Ttll12, Tubulin tyrosine ligase like 12 in Rattus norvegicus

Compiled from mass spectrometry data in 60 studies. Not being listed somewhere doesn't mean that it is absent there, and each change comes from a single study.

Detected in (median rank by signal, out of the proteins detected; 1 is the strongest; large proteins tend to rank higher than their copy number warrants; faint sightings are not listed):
neurointermediate lobe of pituitary [#420 of 7400 (2 studies, 400 to 430)]
cultured neuronal cells [#520 of 6300 (1 study)]
Sertoli cells [#440 of 4400 (1 study)]
heart primordium [#760 of 7200 (1 study)]
PC12 cells [#690 of 3700 (2 studies, 280 to 1100)]
RCS cells [#680 of 3400 (1 study)]
spermatocytes [#820 of 4300 (1 study)]
thymus [#820 of 3800 (1 study)]
primitive heart tube [#1200 of 7100 (1 study)]
cardiac fibroblasts [#790 of 2800 (1 study)]
testis [#1000 of 4400 (2 studies, 930 to 1100)]
ovary [#850 of 2400 (1 study)]
INS-1 cells [#1200 of 5000 (1 study)]
astrocytes [#1100 of 3700 (1 study)]
spermatids [#1200 of 4200 (1 study)]
cortical neurons [#1100 of 3300 (2 studies, 880 to 1300)]
INS-1E cells [#2100 of 10000 (1 study)]
prostate [#1300 of 3900 (1 study)]
frontal cortex [#1600 of 5800 (2 studies, 1300 to 1900)]
lung [#2000 of 7600 (2 studies, 1900 to 2100)]
oligodendrocyte precursor cells [#1400 of 3400 (1 study)]
cochlea [#1100 of 2000 (1 study)]
left ventricle [#2000 of 5400 (1 study)]
cardiomyocytes [#1800 of 4200 (2 studies, 1000 to 2500)]
cardiomyocyte-neuron co-culture [#1400 of 2500 (1 study)]
right atrium [#2100 of 5700 (1 study)]
trigeminal ganglion [#1900 of 4800 (1 study)]
submandibular gland [#1900 of 4700 (1 study)]
left atrium [#2100 of 5600 (1 study)]
right ventricle [#2100 of 5300 (1 study)]
NR8383 cells [#2300 of 6000 (1 study)]
neocortex [#1800 of 3300 (1 study)]
kidney [#2500 of 6200 (2 studies, 2300 to 2600)]
liver [#2000 of 4100 (5 studies, 1600 to 2600)]
brain [#2000 of 3900 (1 study)]
spinal cord [#2600 of 6700 (2 studies, 2500 to 2800)]
hippocampus [#2200 of 4600 (8 studies, middle half 1900 to 2700)]
cerebellum molecular layer [#2400 of 5100 (1 study)]
cerebellar white matter [#2400 of 4900 (1 study)]
heart [#2800 of 6400 (3 studies, 2200 to 3900)]
bone marrow mesenchymal stromal cells [#3100 of 7300 (1 study)]
heart left ventricle [#2200 of 3600 (2 studies)]
medial amygdala [#2500 of 4500 (1 study)]
cerebral cortex [#2500 of 3900 (1 study)]
medial prefrontal cortex [#2800 of 4500 (1 study)]
kidney tubules [#3200 of 5900 (1 study)]
glomerulus [#3700 of 6200 (1 study)]

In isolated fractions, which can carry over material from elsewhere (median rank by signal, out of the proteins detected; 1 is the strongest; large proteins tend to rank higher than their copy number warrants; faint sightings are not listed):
cultured neuronal cells, culture medium [#630 of 2900 (1 study)]
INS-1E cells, cytoplasm [#1100 of 6800 (1 study)]

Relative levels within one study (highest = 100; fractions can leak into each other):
testis 100, lung 32, kidney 29, skeletal muscle 11
tumor cell spheroids 100, angiotumoroids 73, microvascular fragment spheroids 31
fractions of INS-1E cells: cytoplasm 100, whole 39, nucleus 3, membranes 1

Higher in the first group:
angiotumoroids of primary rat breast tumor cells co-cultured with adipose-derived microvascular fragments in low-attachment culture vs spheroids of rat adipose-derived microvascular fragments grown in low-attachment culture | angiotumoroid (tumor cells plus microvascular fragments) vs microvascular fragment spheroid | 2.3-fold (n=4)
membrane-enriched fraction of rat L6 myoblast cell line differentiated into myotubes | 3 days of differentiation vs undifferentiated myoblasts | 1.3-fold (n=3)
membrane-enriched fraction of rat L6 myoblast cell line differentiated into myotubes | 7-day myotubes vs undifferentiated myoblasts | 1.8-fold (n=3)
neonatal rat ventricular myocytes in culture | Tbx18 transduction vs GFP transduction | 1.4-fold (n=5)

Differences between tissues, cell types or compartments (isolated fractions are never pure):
femoral bone tissue of rats | defect callus with scaffold vs contralateral bone, diabetic rats, 21 days | 1.4-fold lower (n=4)
Rattus norvegicus INS-1E cells | cytoplasm vs total lysate | 2-fold higher (n=3)
Rattus norvegicus INS-1E cells | membrane fraction vs total lysate | 32-fold lower (n=3)
Rattus norvegicus INS-1E cells | nucleus vs total lysate | 14-fold lower (n=3)
Rattus norvegicus | leg muscle vs kidney | 2.4-fold lower (n=4)
Rattus norvegicus | testis vs kidney | 3.5-fold higher (n=4)

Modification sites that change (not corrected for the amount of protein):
S7 phosphorylation (D4A1Q9): differentiated rat L6 myotubes | hyperosmotic stress vs untreated | 2.9-fold lower (n=3)